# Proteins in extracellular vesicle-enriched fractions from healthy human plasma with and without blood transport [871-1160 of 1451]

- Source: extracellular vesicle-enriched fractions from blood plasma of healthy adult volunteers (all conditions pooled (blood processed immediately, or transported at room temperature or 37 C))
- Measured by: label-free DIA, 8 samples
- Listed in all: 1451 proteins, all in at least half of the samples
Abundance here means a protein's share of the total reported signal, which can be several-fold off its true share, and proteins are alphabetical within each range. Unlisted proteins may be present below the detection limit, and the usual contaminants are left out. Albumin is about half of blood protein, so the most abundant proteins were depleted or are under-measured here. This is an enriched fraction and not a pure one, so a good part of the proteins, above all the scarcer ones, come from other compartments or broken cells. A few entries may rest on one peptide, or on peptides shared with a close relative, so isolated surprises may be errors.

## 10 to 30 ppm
gene name,name,known location
ABCC4,ATP-binding cassette sub-family C member 4,basolateral cell membrane and apical cell membrane
ABI2,Abl interactor 2,cytoplasm and nucleus
ACO2,"Aconitate hydratase, mitochondrial",mitochondrion
ACSL4,Long-chain-fatty-acid--CoA ligase 4,mitochondrion and peroxisome
ACTR1A,Alpha-centractin,cytoplasm and cytoskeleton
ACTR1B,Beta-centractin,cytoplasm and cytoskeleton
ADIPOQ,Adiponectin,secreted
AGRN,Agrin,secreted and extracellular space
AKR7A2,Aflatoxin B1 aldehyde reductase member 2,mitochondrion and Golgi
AOC3,Amine oxidase [copper-containing] 3,cell membrane
ARCN1,Coatomer subunit delta,cytoplasm and Golgi
ARPC5L,Actin-related protein 2/3 complex subunit 5-like protein,cytoplasm and cytoskeleton
ASPN,Asporin,secreted and extracellular space
ATL3,Atlastin-3,endoplasmic reticulum
ATP2A2,Sarcoplasmic/endoplasmic reticulum calcium ATPase 2,endoplasmic reticulum and sarcoplasmic reticulum membrane
ATP5MK,"ATP synthase F(0) complex subunit k, mitochondrial",mitochondrion
ATP6AP1,V-type proton ATPase subunit S1,endoplasmic reticulum and cytoplasmic vesicle
AZGP1,Zinc-alpha-2-glycoprotein,secreted
B4GALT1,"Beta-1,4-galactosyltransferase 1",Golgi and cell membrane
BPGM,Bisphosphoglycerate mutase,
BROX,BRO1 domain-containing protein BROX,nucleus
C1QBP,"Complement component 1 Q subcomponent-binding protein, mitochondrial",mitochondrion and nucleus
CD2AP,CD2-associated protein,cytoplasm and cytoskeleton
CD34,Hematopoietic progenitor cell antigen CD34,membrane
CD46,Membrane cofactor protein,cytoplasmic vesicle and secretory vesicle
CD5,T-cell surface glycoprotein CD5,cell membrane
CD58,Lymphocyte function-associated antigen 3,cell membrane
CD82,CD82 antigen,cell membrane and cytoplasmic vesicle
CD8A,T-cell surface glycoprotein CD8 alpha chain,cell membrane and secreted
CD99,CD99 antigen,membrane
CERS2,Ceramide synthase 2,endoplasmic reticulum
CFI,Complement factor I,secreted and extracellular space
CHMP3,Charged multivesicular body protein 3,cytoplasm and cytosol
CHMP4A,Charged multivesicular body protein 4a,cytoplasmic vesicle membrane and late endosome membrane
CLINT1,Clathrin interactor 1,cytoplasm and perinuclear region
COL4A2,Collagen alpha-2(IV) chain,secreted and extracellular space
COMP,Cartilage oligomeric matrix protein,secreted and extracellular space
COPA,Coatomer subunit alpha,cytoplasm and Golgi
COPS3,COP9 signalosome complex subunit 3,cytoplasm and nucleus
CPB2,Carboxypeptidase B2,secreted
CPT1A,"Carnitine O-palmitoyltransferase 1, liver isoform",mitochondrion
CTSW,Cathepsin W,endoplasmic reticulum
CXCR1,C-X-C chemokine receptor type 1,cell membrane
CYRIB,CYFIP-related Rac1 interactor B,membrane and mitochondrion
DAB2,Disabled homolog 2,cytoplasm and cytoplasmic vesicle
DARS1,"Aspartate--tRNA ligase, cytoplasmic",cytoplasm and cytosol
DBNL,Drebrin-like protein,cytoplasm and cytoskeleton
DERA,Deoxyribose-phosphate aldolase,cytoplasm and cytoplasmic granule
DHRS7,Dehydrogenase/reductase SDR family member 7,endoplasmic reticulum
DIP2B,Disco-interacting protein 2 homolog B,cell projection and dendrite
DNAJB11,DnaJ homolog subfamily B member 11,endoplasmic reticulum
DPP4,Dipeptidyl peptidase 4,secreted and cell membrane
DUSP3,Dual specificity protein phosphatase 3,nucleus and cytoplasm
EEF1D,Elongation factor 1-delta,nucleus
EEF2,Elongation factor 2,cytoplasm and nucleus
EFEMP1,EGF-containing fibulin-like extracellular matrix protein 1,secreted and extracellular space
EIF4A1,Eukaryotic initiation factor 4A-I,cytoplasm and perinuclear region
EIF4H,Eukaryotic translation initiation factor 4H,cytoplasm and perinuclear region
ENSEMBL:ENSBTAP00000031900,taurus) 121 kDa protein,
ETF1,Eukaryotic peptide chain release factor subunit 1,cytoplasm
F11,Coagulation factor XI,secreted
FAH,Fumarylacetoacetase,
FAT1,Protocadherin Fat 1,cell membrane and nucleus
FBLN1,Fibulin-1,secreted and extracellular space
FBN1,Fibrillin-1,secreted and extracellular space
FDPS,Farnesyl pyrophosphate synthase,cytoplasm
FH,"Fumarate hydratase, mitochondrial",mitochondrion and cytoplasm
FLII,Protein flightless-1 homolog,nucleus and cytoplasm
FMNL1,Formin-like protein 1,cytoplasm and cell membrane
FSCN1,Fascin,cytoplasm and cytosol
GARS1,Glycine--tRNA ligase,cytoplasm and cell projection
GMPR,GMP reductase 1,
GNB4,Guanine nucleotide-binding protein subunit beta-4,
GP6,Platelet glycoprotein VI,cell membrane
GPRC5C,G-protein coupled receptor family C group 5 member C,cell membrane and cytoplasmic vesicle membrane
GPX3,Glutathione peroxidase 3,secreted
GRAP2,GRB2-related adapter protein 2,nucleus and cytoplasm
GRK6,G protein-coupled receptor kinase 6,membrane
GSS,Glutathione synthetase,
GTPBP2,GTP-binding protein 2,
HACD3,Very-long-chain (3R)-3-hydroxyacyl-CoA dehydratase 3,endoplasmic reticulum
HAGH,"Hydroxyacylglutathione hydrolase, mitochondrial",mitochondrion and cytoplasm
HARS1/HARS2,"Histidine--tRNA ligase, cytoplasmic",cytoplasm
HDHD2,Haloacid dehalogenase-like hydrolase domain-containing protein 2,
HEBP1,Heme-binding protein 1,cytoplasm
HLA-C,"HLA class I histocompatibility antigen, C alpha chain",cell membrane and endoplasmic reticulum
HMGB2,High mobility group protein B2,nucleus and chromosome
HSD17B10,3-hydroxyacyl-CoA dehydrogenase type-2,mitochondrion
HYOU1,Hypoxia up-regulated protein 1,endoplasmic reticulum
ICAM2,Intercellular adhesion molecule 2,membrane and cell projection
IDH1,Isocitrate dehydrogenase [NADP] cytoplasmic,cytoplasm and cytosol
IGKV2-24,Immunoglobulin kappa variable 2-24,secreted and cell membrane
IGLC7,Immunoglobulin lambda constant 7,secreted and cell membrane
IGLV6-57,Immunoglobulin lambda variable 6-57,secreted and cell membrane
INF2,Inverted formin-2,cytoplasm and perinuclear region
ITGAM,Integrin alpha-M,cell membrane and membrane raft
JAM3,Junctional adhesion molecule C,cell membrane and cell junction
KCTD12,BTB/POZ domain-containing protein KCTD12,presynaptic cell membrane and postsynaptic cell membrane
KEL,Kell blood group glycoprotein,cell membrane
KLKB1,Plasma kallikrein,secreted
KMT2C,Histone-lysine N-methyltransferase 2C,nucleus
KRIT1,Krev interaction trapped protein 1,cytoplasm and cytoskeleton
LAMP2,Lysosome-associated membrane glycoprotein 2,lysosome and endosome membrane
LAP3,Cytosol aminopeptidase,cytoplasm
LCP2,Lymphocyte cytosolic protein 2,cytoplasm
LPCAT3,Lysophospholipid acyltransferase 5,endoplasmic reticulum
LRRC59,Leucine-rich repeat-containing protein 59,microsome membrane and endoplasmic reticulum
LRRFIP2,Leucine-rich repeat flightless-interacting protein 2,
LTA4H,Leukotriene A-4 hydrolase,cytoplasm
LZIC,Protein LZIC,
MANF,Mesencephalic astrocyte-derived neurotrophic factor,secreted and endoplasmic reticulum
MARCO,Macrophage receptor MARCO,cell membrane
MATN2,Matrilin-2,secreted
MCU,"Calcium uniporter protein, mitochondrial",mitochondrion
MYDGF,Myeloid-derived growth factor,secreted and endoplasmic reticulum
MYO1C,Unconventional myosin-Ic,cytoplasm and nucleus
NCKAP1,Nck-associated protein 1,cell membrane and cell projection
NCKAP1L,Nck-associated protein 1-like,cell membrane and cytoplasm
NCSTN,Nicastrin,membrane and cytoplasmic vesicle membrane
NDRG1,Protein NDRG1,cytoplasm and cytosol
NDUFB10,NADH dehydrogenase [ubiquinone] 1 beta subcomplex subunit 10,mitochondrion
NECTIN2,Nectin-2,cell membrane
NPEPPS,Puromycin-sensitive aminopeptidase,cytoplasm and cytosol
NPTN,Neuroplastin,cell membrane and postsynaptic density
PAFAH1B1,Platelet-activating factor acetylhydrolase IB subunit beta,cytoplasm and cytoskeleton
PAG1,Phosphoprotein associated with glycosphingolipid-enriched microdomains 1,cell membrane
PAICS,Bifunctional phosphoribosylaminoimidazole carboxylase/phosphoribosylaminoimidazole succinocarboxamide synthetase,
PCYOX1L,Prenylcysteine oxidase 1-like,secreted
PDE5A,"cGMP-specific 3',5'-cyclic phosphodiesterase",
PDIA5,Protein disulfide-isomerase A5,endoplasmic reticulum
PDLIM7,PDZ and LIM domain protein 7,cytoplasm and cytoskeleton
PF4V1,Platelet factor 4 variant,secreted
PI4K2A,Phosphatidylinositol 4-kinase type 2-alpha,Golgi and membrane raft
PLVAP,Plasmalemma vesicle-associated protein,cell membrane and membrane
PLXDC2,Plexin domain-containing protein 2,membrane
POSTN,Periostin,Golgi and secreted
PPP1CB,Serine/threonine-protein phosphatase PP1-beta catalytic subunit,cytoplasm and nucleus
PPP1R12A,Protein phosphatase 1 regulatory subunit 12A,cytoplasm and cytoskeleton
PRKCB,Protein kinase C beta type,cytoplasm and nucleus
PSMB7,Proteasome subunit beta type-7,cytoplasm and nucleus
PSMB9,Proteasome subunit beta type-9,cytoplasm and nucleus
PSMC4,26S proteasome regulatory subunit 6B,cytoplasm and nucleus
PSMD1,26S proteasome non-ATPase regulatory subunit 1,
PSME2,Proteasome activator complex subunit 2,
PTPRZ1,Receptor-type tyrosine-protein phosphatase zeta,cell membrane and secreted
PTX3,Pentraxin-related protein PTX3,secreted
PYGL,"Glycogen phosphorylase, liver form",cytoplasm and cytosol
QSOX1,Sulfhydryl oxidase 1,Golgi and secreted
RAB5A,Ras-related protein Rab-5A,cell membrane and early endosome membrane
RAP1GAP2,Rap1 GTPase-activating protein 2,cytoplasm and perinuclear region
RAP2A,Ras-related protein Rap-2a,midbody and cell projection
RASGRP2,RAS guanyl-releasing protein 2,cytoplasm and cytosol
RGS19,Regulator of G-protein signaling 19,membrane
RHEB,GTP-binding protein Rheb,endomembrane system and lysosome
RHOA,Transforming protein RhoA,cell membrane and cytoplasm
RPIA,Ribose-5-phosphate isomerase,
RPL31,Large ribosomal subunit protein eL31,cytoplasm
RPLP2,Large ribosomal subunit protein P2,
RPSA2/RPSA,Small ribosomal subunit protein uS2B,cell membrane and cytoplasm
SCCPDH,Saccharopine dehydrogenase-like oxidoreductase,
SELL,L-selectin,cell membrane
SEMA7A,Semaphorin-7A,cell membrane
SEPTIN11,Septin-11,cytoplasm and cytoskeleton
SEPTIN5,Septin-5,cytoplasm and cytoskeleton
SERPINA4,Kallistatin,secreted
SERPINH1,Serpin H1,endoplasmic reticulum
SLC14A1,Urea transporter 1,cell membrane and basolateral cell membrane
SLC25A6,ADP/ATP translocase 3,mitochondrion and membrane
SLC7A1,High affinity cationic amino acid transporter 1,cell membrane
SMARCC2,SWI/SNF complex subunit SMARCC2,nucleus
SNX2,Sorting nexin-2,early endosome membrane and cell projection
SPTBN1,"Spectrin beta chain, non-erythrocytic 1",cytoplasm and cytoskeleton
SSBP1,"Single-stranded DNA-binding protein, mitochondrial",mitochondrion
SSR4,Translocon-associated protein subunit delta,endoplasmic reticulum
ST8SIA4,"CMP-N-acetylneuraminate-poly-alpha-2,8-sialyltransferase",Golgi and secreted
STK10,Serine/threonine-protein kinase 10,cell membrane
SULT1A1/SULT1A2,Sulfotransferase 1A1,cytoplasm
SUSD1,Sushi domain-containing protein 1,membrane
SUSD3,Sushi domain-containing protein 3,cell membrane
TAOK3,Serine/threonine-protein kinase TAO3,cytoplasm and cell membrane
TBCA,Tubulin-specific chaperone A,cytoplasm and cytoskeleton
TBXA2R,Thromboxane A2 receptor,cell membrane
THBS3,Thrombospondin-3,
TMC6,Transmembrane channel-like protein 6,endoplasmic reticulum and Golgi
TMC8,Transmembrane channel-like protein 8,endoplasmic reticulum and Golgi
TMEM43,Transmembrane protein 43,endoplasmic reticulum and nucleus
TMOD1,Tropomodulin-1,cytoplasm and cytoskeleton
TMOD3,Tropomodulin-3,cytoplasm and cytoskeleton
TPD52L2,Tumor protein D54,
TPT1,Translationally-controlled tumor protein,cytoplasm
TRAV36DV7,T cell receptor alpha variable 36/delta variable 7,cell membrane
TRIM58,E3 ubiquitin-protein ligase TRIM58,
TXNDC5,Thioredoxin domain-containing protein 5,endoplasmic reticulum
UBE2L3,Ubiquitin-conjugating enzyme E2 L3,nucleus and cytoplasm
UQCRC1,"Cytochrome b-c1 complex subunit 1, mitochondrial",mitochondrion
UQCRC2,"Cytochrome b-c1 complex subunit 2, mitochondrial",mitochondrion
UROD,Uroporphyrinogen decarboxylase,cytoplasm and cytosol
USP14,Ubiquitin carboxyl-terminal hydrolase 14,cytoplasm and cell membrane
VAPA,Vesicle-associated membrane protein-associated protein A,endoplasmic reticulum and cell membrane
VPS29,Vacuolar protein sorting-associated protein 29,cytoplasm and membrane
VPS35,Vacuolar protein sorting-associated protein 35,cytoplasm and membrane
VPS4B,Vacuolar protein sorting-associated protein 4B,late endosome membrane
VTA1,Vacuolar protein sorting-associated protein VTA1 homolog,cytoplasm and endosome membrane
YARS1,"Tyrosine--tRNA ligase, cytoplasmic",cytoplasm and nucleus
ZMPSTE24,CAAX prenyl protease 1 homolog,endoplasmic reticulum and nucleus

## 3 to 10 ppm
gene,name,known location
A1BG,Alpha-1B-glycoprotein,secreted
ABCG2,Broad substrate specificity ATP-binding cassette transporter ABCG2,cell membrane and apical cell membrane
ACHE,Acetylcholinesterase,synapse and secreted
AFM,Afamin,secreted
ALDH1A1,Aldehyde dehydrogenase 1A1,cytoplasm and cytosol
ALPL,"Alkaline phosphatase, tissue-nonspecific isozyme",cell membrane and extracellular vesicle membrane
ARL8B,ADP-ribosylation factor-like protein 8B,late endosome membrane and lysosome
ATAD3C/ATAD3B/ATAD3A,ATPase family AAA domain-containing protein 3C,
ATP2B1,Plasma membrane calcium-transporting ATPase 1,cell membrane and basolateral cell membrane
ATP5IF1,"ATPase inhibitor, mitochondrial",mitochondrion
ATP5MF,"ATP synthase F(0) complex subunit f, mitochondrial",mitochondrion
ATP8A1,Phospholipid-transporting ATPase IA,cytoplasmic vesicle and secretory vesicle
C8G,Complement component C8 gamma chain,secreted and target cell membrane
CACYBP,Calcyclin-binding protein,nucleus and cytoplasm
CLEC1B,C-type lectin domain family 1 member B,membrane
CLIC2,Chloride intracellular channel protein 2,cytoplasm and membrane
CLIC5,Chloride intracellular channel protein 5,cytoplasm and cytoskeleton
COL2A1,Collagen alpha-1(II) chain,secreted and extracellular space
COPB2,Coatomer subunit beta',cytoplasm and cytosol
DECR1,"2,4-dienoyl-CoA reductase [(3E)-enoyl-CoA-producing], mitochondrial",mitochondrion
DLD,"Dihydrolipoyl dehydrogenase, mitochondrial",mitochondrion and nucleus
DNM2,Dynamin-2,cytoplasm and cytoskeleton
DOK2,Docking protein 2,
ECM1,Extracellular matrix protein 1,secreted and extracellular space
EMD,Emerin,nucleus
ENG,Endoglin,cell membrane
EPB41L2,Band 4.1-like protein 2,cytoplasm and cytoskeleton
ETFA,"Electron transfer flavoprotein subunit alpha, mitochondrial",mitochondrion
FAM162A,Protein FAM162A,mitochondrion
FCN1,Ficolin-1,secreted and cell membrane
GATD3,"Glutamine amidotransferase-like class 1 domain-containing protein 3, mitochondrial",mitochondrion
GGT3P/GGT1/GGT2P,Putative glutathione hydrolase 3 proenzyme,membrane
GLUD1,"Glutamate dehydrogenase 1, mitochondrial",mitochondrion and endoplasmic reticulum
GOT2,"Aspartate aminotransferase, mitochondrial",mitochondrion and cell membrane
GYPC,Glycophorin-C,cell membrane
HNRNPK,Heterogeneous nuclear ribonucleoprotein K,cytoplasm and nucleus
IGKJ4,Immunoglobulin kappa joining 4,
IGLV1-36,Immunoglobulin lambda variable 1-36,secreted and cell membrane
INPP4A,Inositol polyphosphate-4-phosphatase type I A,early endosome membrane and recycling endosome membrane
LAMA2,Laminin subunit alpha-2,secreted and extracellular space
LRBA,Lipopolysaccharide-responsive and beige-like anchor protein,cell membrane and endoplasmic reticulum
LRRC32,Transforming growth factor beta activator LRRC32,cell membrane and cell surface
MINDY1,Ubiquitin carboxyl-terminal hydrolase MINDY-1,
NEDD4L,E3 ubiquitin-protein ligase NEDD4-like,cytoplasm and Golgi
NME1,Nucleoside diphosphate kinase A,cytoplasm and nucleus
OSTF1,Osteoclast-stimulating factor 1,cytoplasm
PAFAH1B3,Platelet-activating factor acetylhydrolase IB subunit alpha1,cytoplasm
PDAP1,28 kDa heat- and acid-stable phosphoprotein,
PDCD6,Programmed cell death protein 6,endoplasmic reticulum and cytoplasmic vesicle
PGLS,6-phosphogluconolactonase,cytoplasm
PGLYRP2,N-acetylmuramoyl-L-alanine amidase,secreted and membrane
PLXNB2,Plexin-B2,cell membrane
PPM1F,Protein phosphatase 1F,
PRKAR2B,cAMP-dependent protein kinase type II-beta regulatory subunit,cytoplasm and cell membrane
PRKCSH,Glucosidase 2 subunit beta,endoplasmic reticulum
PRNP,Major prion protein,cell membrane and Golgi
PSMB3,Proteasome subunit beta type-3,cytoplasm and nucleus
PSMD12,26S proteasome non-ATPase regulatory subunit 12,
PSMD8,26S proteasome non-ATPase regulatory subunit 8,
RAB2A,Ras-related protein Rab-2A,endoplasmic reticulum and melanosome
RAB37,Ras-related protein Rab-37,cytoplasmic vesicle and cell projection
RAB4A,Ras-related protein Rab-4A,membrane and cytoplasm
RFTN1,Raftlin,cell membrane and cytoplasm
RPL11,Large ribosomal subunit protein uL5,nucleus and nucleolus
RPN2,Dolichyl-diphosphooligosaccharide--protein glycosyltransferase subunit 2,endoplasmic reticulum
RPS10,Small ribosomal subunit protein eS10,cytoplasm and nucleus
RPS16,Small ribosomal subunit protein uS9,cytoplasm and nucleus
SCAMP2,Secretory carrier-associated membrane protein 2,Golgi and recycling endosome membrane
SH3GLB2,Endophilin-B2,cytoplasm
SNTB1,Beta-1-syntrophin,cell membrane and sarcolemma
SQOR,"Sulfide:quinone oxidoreductase, mitochondrial",mitochondrion
SVIP,Small VCP/p97-interacting protein,membrane and smooth endoplasmic reticulum membrane
TAOK1,Serine/threonine-protein kinase TAO1,cytoplasm
TBCB,Tubulin-folding cofactor B,cytoplasm and cytoskeleton
TGM2,Protein-glutamine gamma-glutamyltransferase 2,cytoplasm and cytosol
TMED7,Transmembrane emp24 domain-containing protein 7,endoplasmic reticulum and Golgi
TMEM50A,Transmembrane protein 50A,membrane
TOR4A,Torsin-4A,membrane
TSPAN32,Tetraspanin-32,membrane
UNC13D,Protein unc-13 homolog D,cytoplasm and membrane
VAMP7,Vesicle-associated membrane protein 7,cytoplasmic vesicle and secretory vesicle membrane
VNN2,Pantetheine hydrolase VNN2,cell membrane
VPS4A,Vacuolar protein sorting-associated protein 4A,late endosome membrane and midbody
VSIR,V-type immunoglobulin domain-containing suppressor of T-cell activation,cell membrane
WARS1,"Tryptophan--tRNA ligase, cytoplasmic",cytoplasm